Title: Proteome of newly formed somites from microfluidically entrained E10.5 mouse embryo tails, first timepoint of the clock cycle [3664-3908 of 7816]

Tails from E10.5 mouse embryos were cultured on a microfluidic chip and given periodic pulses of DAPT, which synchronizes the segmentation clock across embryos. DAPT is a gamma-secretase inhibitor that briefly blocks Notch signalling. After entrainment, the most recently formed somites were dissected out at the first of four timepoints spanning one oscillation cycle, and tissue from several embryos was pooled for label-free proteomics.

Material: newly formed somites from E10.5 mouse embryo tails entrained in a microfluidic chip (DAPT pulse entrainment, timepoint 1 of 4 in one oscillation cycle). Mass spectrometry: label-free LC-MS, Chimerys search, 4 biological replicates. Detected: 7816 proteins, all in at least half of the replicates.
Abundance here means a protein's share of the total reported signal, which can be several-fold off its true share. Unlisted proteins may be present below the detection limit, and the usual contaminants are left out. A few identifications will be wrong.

Putative Ariadne-like ubiquitin ligase PAUL (Rnf31): 17 ppm; Phospholipid transfer protein (Pltp): 17 ppm; Ikbkb protein (Ikbkb): 17 ppm; Complex I intermediate-associated protein 30, mitochondrial (Ndufaf1): 17 ppm; Vacuolar protein sorting-associated protein 18 homolog (Vps18): 17 ppm; Pre-mRNA-splicing factor SYF2 (Syf2): 17 ppm; Small ribosomal subunit protein uS12m (Mrps12): 17 ppm; Cytosolic 5'-nucleotidase 3A (Nt5c3a): 17 ppm; Low-density lipoprotein receptor-related protein 4 (Lrp4): 17 ppm; Mitochondrial import inner membrane translocase subunit TIM14 (Dnajc19): 17 ppm; Mitogen-activated protein kinase 7 (Mapk7): 17 ppm; Zinc finger protein 687 (Znf687): 17 ppm; Serum response factor-binding protein 1 (Srfbp1): 17 ppm; Large ribosomal subunit protein bL19m (Mrpl19): 17 ppm; Protein HEG homolog 1 (Heg1): 17 ppm; Retinol dehydrogenase 13 (Rdh13): 17 ppm; Fibronectin type III and SPRY domain-containing protein 1 (Fsd1): 17 ppm; Ena/VASP-like protein (Evl): 17 ppm; DnaJ homolog subfamily B member 12 (Dnajb12): 17 ppm; Small ribosomal subunit protein bS16m (Mrps16): 17 ppm; AT-rich interactive domain-containing protein 4B (Arid4b): 17 ppm; M-phase phosphoprotein 6 (Mphosph6): 17 ppm; GATOR2 complex protein MIOS (Mios): 17 ppm.
Zinc finger MYM-type protein 3 (Zmym3): 17 ppm; BRISC and BRCA1-A complex member 1 (Babam1): 17 ppm; Serine/threonine-protein kinase (Prkd3): 17 ppm; Ubiquitin-like modifier-activating enzyme 5 (Uba5): 17 ppm; Gem-associated protein 4 (Gemin4): 17 ppm; Sentrin-specific protease 1 (Senp1): 17 ppm; Tubulin-specific chaperone E (Tbce): 17 ppm; Tctex-1 (A1E5T5): 17 ppm; Unconventional myosin-VI (Myo6): 17 ppm; Ras-responsive element-binding protein 1 (Rreb1): 17 ppm; Sorbitol dehydrogenase (Sord): 17 ppm; MKIAA4011 protein (Itch): 17 ppm; Zinc finger protein 143 (Znf143): 17 ppm; Zinc finger protein with KRAB and SCAN domains 1 (Zkscan1): 17 ppm; Ribosome-releasing factor 2, mitochondrial (Gfm2): 17 ppm; Beta-1,3-galactosyltransferase 6 (B3galt6): 17 ppm; Leucine carboxyl methyltransferase 1 (Lcmt1): 17 ppm; Calcium uniporter protein, mitochondrial (Mcu): 17 ppm; BTB/POZ domain-containing adapter for CUL3-mediated RhoA degradation protein 3 (Kctd10): 17 ppm; Keratinocyte-associated transmembrane protein 2 (9530068E07Rik): 17 ppm; N-acetylglucosamine-6-phosphate deacetylase (Amdhd2): 17 ppm; NEDD4-binding protein 1 (N4bp1): 17 ppm; Nucleolar pre-ribosomal-associated protein 1 (Urb1): 17 ppm.
RIKEN cDNA 2900064A13, isoform CRA_b (Emc7): 17 ppm; Cell division cycle-associated protein 2 (Cdca2): 17 ppm; Importin-8 (Ipo8): 17 ppm; Integrator complex subunit 12 (Ints12): 17 ppm; Nuclear receptor coactivator 2 (Ncoa2): 17 ppm; Probable RNA/DNA demethylase ALKBH6 (Alkbh6): 17 ppm; Armadillo repeat-containing X-linked protein 2 (Armcx2): 17 ppm; Tetraspanin (Cd63): 17 ppm; Twisted gastrulation protein homolog 1 (Twsg1): 17 ppm; rRNA-processing protein FCF1 homolog (Fcf1): 17 ppm; Putative ATP-dependent RNA helicase DHX57 (Dhx57): 17 ppm; Large ribosomal subunit protein uL18m (Mrpl18): 17 ppm; DENN domain-containing protein 4C (Dennd4c): 17 ppm; Mon2 protein (Mon2): 17 ppm; Fzd7 protein (Fzd7): 17 ppm; Leucyl-tRNA synthetase, mitochondrial (Lars2): 16 ppm; Putative uncharacterized protein (Orc3): 16 ppm; Raftlin (Rftn1): 16 ppm; Calpastatin (Cast): 16 ppm; Probable glutathione peroxidase 8 (Gpx8): 16 ppm; Tetratricopeptide repeat protein 5 (Ttc5): 16 ppm; RNA-binding protein 33 (Rbm33): 16 ppm; Protein geranylgeranyltransferase type I, beta subunit (Pggt1b): 16 ppm.
Signal peptidase complex subunit 3 (Spcs3): 16 ppm; Receptor-interacting serine/threonine-protein kinase 1 (Ripk1): 16 ppm; Putative uncharacterized protein (Cdk5rap3): 16 ppm; Putative uncharacterized protein (Tead1): 16 ppm; Beta-1,3-glucosyltransferase (B3glct): 16 ppm; Son of sevenless homolog 1 (Sos1): 16 ppm; Mitochondrial import inner membrane translocase subunit TIM16 (Pam16): 16 ppm; Copper chaperone for superoxide dismutase (Ccs): 16 ppm; Genetic suppressor element 1 (Gse1): 16 ppm; Transcription factor Sp3 (Sp3): 16 ppm; Histone-lysine N-methyltransferase SETD7 (Setd7): 16 ppm; Dual specificity protein kinase CLK3 (Clk3): 16 ppm; Glycogenin (Gyg): 16 ppm; Trafficking protein particle complex subunit 12 (Trappc12): 16 ppm; Cell division cycle-associated 7-like protein (Cdca7l): 16 ppm; TBC1 domain family member 4 (Tbc1d4): 16 ppm; BTB/POZ domain-containing protein KCTD9 (Kctd9): 16 ppm; Tight junction-associated protein 1 (Tjap1): 16 ppm; Histone acetyltransferase p300 (Ep300): 16 ppm; Microfibril-associated glycoprotein 1 (Mfap2): 16 ppm; SWI/SNF-related matrix-associated actin-dependent regulator of chromatin subfamily E member 1-related (Hmg20b): 16 ppm; Ras-related protein Rab-5A (Rab5a): 16 ppm; EGF-containing fibulin-like extracellular matrix protein 2 (Efemp2): 16 ppm.
Hemogen (Hemgn): 16 ppm; E3 ubiquitin-protein ligase RNF169 (Rnf169): 16 ppm; Allograft inflammatory factor 1-like (Aif1l): 16 ppm; 3'-5' exoribonuclease 1 (Eri1): 16 ppm; Exocyst complex component 8 (Exoc8): 16 ppm; Putative uncharacterized protein (Ubl7): 16 ppm; SAPS domain family, member 1 (Ppp6r1): 16 ppm; BolA-like protein 1 (Bola1): 16 ppm; Centrosomal protein 43 (Cep43): 16 ppm; Sister chromatid cohesion protein DCC1 (DSCC1): 16 ppm; Rapamycin-insensitive companion of mTOR (Rictor): 16 ppm; Mitochondrial intermediate peptidase (Mipep): 16 ppm; Isoaspartyl peptidase/L-asparaginase (Asrgl1): 16 ppm; DNA polymerase epsilon subunit 2 (Pole2): 16 ppm; Protein NYNRIN (Nynrin): 16 ppm; V-type proton ATPase subunit D (Atp6v1d): 16 ppm; Intraflagellar transport protein 22 homolog (Ift22): 16 ppm; Ribonuclease P protein subunit p25-like protein (Rpp25l): 16 ppm; DNA-directed RNA polymerases I, II, and III subunit RPABC2 (Polr2f): 16 ppm; Zinc finger protein 609 (Znf609): 16 ppm; Ragulator complex protein LAMTOR2 (Lamtor2): 16 ppm; Autophagy-related protein 16-1 (Atg16l1): 16 ppm; Telomere length regulation protein TEL2 homolog (Telo2): 16 ppm.
Histone H4 (Q61667): 16 ppm; Bifunctional UDP-N-acetylglucosamine 2-epimerase/N-acetylmannosamine kinase (Gne): 16 ppm; Active breakpoint cluster region-related protein (Abr): 16 ppm; DNA repair endonuclease XPF (Ercc4): 16 ppm; E3 ubiquitin-protein ligase PDZRN3 (Pdzrn3): 16 ppm; BUD13 homolog (Bud13): 16 ppm; Endonuclease G, mitochondrial (Endog): 16 ppm; Leucine-rich repeat protein SHOC-2 (Shoc2): 16 ppm; Alkaline phosphatase (Alpl): 16 ppm; ATP-dependent RNA helicase DDX3Y (Ddx3y): 16 ppm, found in 3 of 4; Cyclin-dependent kinase 5, isoform CRA_c (Cdk5): 16 ppm; Fibronectin type III domain containing protein 3C1 (Fndc3c1): 16 ppm; UBX domain containing 2, isoform CRA_a (Ubxn4): 16 ppm; Protein FAM98A (Fam98a): 16 ppm; CAMP response element binding protein (Creb1): 16 ppm; Protein HIRA (Hira): 16 ppm; Helicase ARIP4 (Rad54l2): 16 ppm; Band 4.1-like protein 5 (Epb41l5): 16 ppm; Ubiquitin carboxyl-terminal hydrolase 11 (Usp11): 16 ppm; Geranylgeranyl transferase type-2 subunit beta (Rabggtb): 16 ppm; Muskelin (Mkln1): 16 ppm; FRAT3 (Peg12): 16 ppm; Zinc finger protein 280D (Znf280d): 16 ppm.
FK506-binding protein 15 (Fkbp15): 16 ppm; L-fucose kinase (Fcsk): 16 ppm; Protein NEDD1 (Nedd1): 16 ppm; CWF19-like protein 1 (Cwf19l1): 16 ppm; Tenascin (Tnc): 16 ppm; ARL14 effector protein (Arl14ep): 16 ppm; Membrane protein, palmitoylated (Mpp1): 16 ppm; Activating signal cointegrator 1 complex subunit 3 (Ascc3): 16 ppm; Histone-lysine N-methyltransferase (Suv39h2): 16 ppm; Calcium load-activated calcium channel (Tmco1): 16 ppm; Vacuolar protein sorting 16 (Yeast) (Vps16): 16 ppm; Intraflagellar transport protein 140 homolog (Ift140): 16 ppm; Dynactin subunit 5 (Dctn5): 16 ppm; Nucleolus and neural progenitor protein (Nepro): 16 ppm; Integrator complex assembly factor WDR73 (Wdr73): 16 ppm; 1-acyl-sn-glycerol-3-phosphate acyltransferase delta (Agpat4): 16 ppm; Hepatocyte growth factor receptor (Met): 16 ppm; Nuclear nucleic acid-binding protein C1D (C1d): 16 ppm; Eukaryotic translation initiation factor 4E transporter (Eif4enif1): 16 ppm; Lysyl oxidase homolog 2 (Loxl2): 16 ppm; Protein S100-A10 (S100a10): 16 ppm; 1,4-alpha-glucan-branching enzyme (Gbe1): 16 ppm; Prostaglandin reductase 1 (Ptgr1): 16 ppm.
Histone RNA hairpin-binding protein (Slbp): 16 ppm; Pantothenate kinase 2, mitochondrial (Pank2): 16 ppm; Cysteine-rich protein 2-binding protein (Kat14): 16 ppm; Mediator of RNA polymerase II transcription subunit 14 (Med14): 16 ppm; E3 ubiquitin-protein ligase ZFP91 (Zfp91): 16 ppm; Alpha-tubulin N-acetyltransferase 1 (Atat1): 16 ppm; Prostamide/prostaglandin F synthase (Prxl2b): 16 ppm; Phosphatidylinositol 3,4,5-trisphosphate-dependent Rac exchanger 1 protein (Prex1): 16 ppm; Large ribosomal subunit protein mL63 (Mrpl57): 15 ppm; Catechol O-methyltransferase (Comt): 15 ppm; Annexin A4 (Anxa4): 15 ppm; Putative uncharacterized protein (Htra2): 15 ppm; Serine/threonine-protein kinase 4 (Stk4): 15 ppm; Protein HGH1 homolog (Hgh1): 15 ppm; Annexin A11 (Anxa11): 15 ppm; Unconventional myosin-Ic (Myo1c): 15 ppm; Stromal cell-derived factor 2-like protein 1 (Sdf2l1): 15 ppm; Serine/threonine-protein phosphatase 4 regulatory subunit 3B (Ppp4r3b): 15 ppm; Low-density lipoprotein receptor-related protein (Lrp6): 15 ppm; Charged multivesicular body protein 3 (Chmp3): 15 ppm; Diablo IAP-binding mitochondrial protein (Diablo): 15 ppm; Probable UDP-sugar transporter protein SLC35A4 (Slc35a4): 15 ppm; 28S ribosomal protein S11, mitochondrial (Mrps11): 15 ppm.
AP-3 complex subunit sigma-1 (Ap3s1): 15 ppm; Zinc finger protein 41 (Zfp41): 15 ppm; Putative uncharacterized protein (Mlf2): 15 ppm; Sorting nexin (Snx18): 15 ppm; Fibronectin type-III domain-containing protein 3A (Fndc3a): 15 ppm; BCAS3 microtubule associated cell migration factor (Bcas3): 15 ppm; Beta-2-syntrophin (Sntb2): 15 ppm; Putative ubiquitin carboxyl-terminal hydrolase 50 (Usp50): 15 ppm; Map3k7 protein (Map3k7): 15 ppm; Abnormal spindle-like microcephaly-associated protein homolog (Aspm): 15 ppm; Putative uncharacterized protein (Galk2): 15 ppm; Pyridoxal kinase (Pdxk): 15 ppm; Zinc-regulated GTPase metalloprotein activator 1 (Zng1): 15 ppm; Dystonin (Dst): 15 ppm; Ephrin type-A receptor 2 (Epha2): 15 ppm; Receptor tyrosine-protein kinase erbB-2 (Erbb2): 15 ppm; Zinc finger protein 787 (Znf787): 15 ppm; E3 ubiquitin-protein ligase TRIM56 (Trim56): 15 ppm; Activating signal cointegrator 1 complex subunit 1 (Ascc1): 15 ppm; Kelch repeat and BTB domain-containing protein 11 (Kbtbd11): 15 ppm; SR-related and CTD-associated factor 4 (Scaf4): 15 ppm; Transcription factor COE2 (Ebf2): 15 ppm; Protein bicaudal D homolog 2 (Bicd2): 15 ppm.
Persulfide dioxygenase ETHE1, mitochondrial (Ethe1): 15 ppm; Leydig cell tumor 10 kDa protein homolog (D8Ertd738e): 15 ppm; Chromatin remodeling regulator CECR2 (Cecr2): 15 ppm; Origin recognition complex subunit 5 (Orc5): 15 ppm; Zinc finger protein 521 (Znf521): 15 ppm; Protein PAT1 homolog 1 (Patl1): 15 ppm; Tetratricopeptide repeat protein 9C (Ttc9c): 15 ppm; Dihydroxyacetone phosphate acyltransferase (Gnpat): 15 ppm; Retinoblastoma-like protein 1 (Rbl1): 15 ppm; Bloom syndrome protein homolog (Blm): 15 ppm; SWI/SNF-related matrix-associated actin-dependent regulator of chromatin subfamily A-like protein 1 (Smarcal1): 15 ppm; 4'-phosphopantetheine phosphatase (Pank4): 15 ppm; Nucleoside diphosphate kinase 3 (Nme3): 15 ppm; Cyclin-K (Ccnk): 15 ppm; Ring finger protein 113A2 (Rnf113a2): 15 ppm; Nuclear pore membrane glycoprotein 210 (Nup210): 15 ppm; Cell division cycle-associated protein 7 (Cdca7): 15 ppm; Zinc finger SWIM domain-containing protein 8 (Zswim8): 15 ppm; Lysosomal acid glucosylceramidase (Gba1): 15 ppm; CDE1-binding protein CDEBP (Cdebp): 15 ppm; Insulin receptor substrate 2 (Irs2): 15 ppm; Pterin-4-alpha-carbinolamine dehydratase (Pcbd1): 15 ppm; Kinetochore-associated protein DSN1 homolog (Dsn1): 15 ppm.
NGFI-A-binding protein 2 (Nab2): 15 ppm; Protein YIPF5 (Yipf5): 15 ppm; Protein SCO1 homolog, mitochondrial (Sco1): 15 ppm; AP-1 complex subunit sigma-1A (Ap1s1): 15 ppm; ATP-dependent DNA helicase Q5 (Recql5): 15 ppm; Mesoderm induction early response protein 1 (Mier1): 15 ppm; RecQ-mediated genome instability protein 2 (Rmi2): 15 ppm; Flotillin-2 (Flot2): 15 ppm; Solute carrier family 39 (Zinc transporter), member 7 (Slc39a7): 15 ppm; Glutamyl-tRNA(Gln) amidotransferase subunit A, mitochondrial (Qrsl1): 15 ppm; Dynactin subunit 6 (Dctn6): 15 ppm; F-box and leucine-rich repeat protein 18 (Fbxl18): 15 ppm; Coronin-6 (Coro6): 15 ppm; Serine/threonine kinase 39, STE20/SPS1 homolog (Yeast) (Stk39): 15 ppm; SH3 and PX domain-containing protein 2A (Sh3pxd2a): 15 ppm.